== A0A8D0Z0R5 (Fibrinogen alpha chain) in Sus scrofa ==

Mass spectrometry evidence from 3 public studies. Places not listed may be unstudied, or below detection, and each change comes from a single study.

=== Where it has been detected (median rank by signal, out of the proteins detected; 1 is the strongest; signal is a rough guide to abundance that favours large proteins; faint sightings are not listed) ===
• small intestine submucosa | no. 64 of 1300 (1 study)
• pituitary gland | no. 170 of 6400 (1 study)
• vocal fold | no. 150 of 1600 (1 study)
• heart | no. 210 of 1400 (1 study)